Title: Danio rerio slc25a18 – Solute carrier family 25 member 18

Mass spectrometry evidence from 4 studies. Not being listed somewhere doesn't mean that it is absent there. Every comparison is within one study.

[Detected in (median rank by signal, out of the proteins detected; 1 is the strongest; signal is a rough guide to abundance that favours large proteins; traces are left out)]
- eye: #1500 of 2700 (1 study)
- ventricle: #2500 of 5000 (1 study)
- atrium: #2800 of 5300 (1 study)
- embryo: #4300 of 7700 (1 study)
- larva: #3800 of 6000 (1 study)